Platelet glycoprotein V (Gp5), Rattus norvegicus

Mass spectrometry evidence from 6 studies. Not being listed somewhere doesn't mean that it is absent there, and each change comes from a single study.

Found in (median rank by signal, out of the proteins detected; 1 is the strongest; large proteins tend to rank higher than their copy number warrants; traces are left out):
* blood [no. 94 of 1400 (1 study)]
* spleen [no. 1400 of 2600 (1 study)]
* lung [no. 2500 of 7600 (2 studies, 1500 to 3500)]
* left atrium [no. 2400 of 5600 (1 study)]
* right atrium [no. 2800 of 5700 (1 study)]
* right ventricle [no. 3000 of 5300 (1 study)]

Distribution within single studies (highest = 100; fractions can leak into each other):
* lung 100

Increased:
* lung tissue of rats; 3 h after oleic acid vs before treatment: 1.6× (n=3)

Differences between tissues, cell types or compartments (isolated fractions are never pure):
* femoral bone tissue of rats; defect callus with scaffold vs contralateral bone, non-diabetic rats, 21 days: 1.8× lower (n=4)
* femoral bone tissue of rats; defect callus with scaffold vs contralateral bone, diabetic rats, 21 days: 2.9× lower (n=4)
* Rattus norvegicus; lung vs kidney: quantified only in lung (n=4)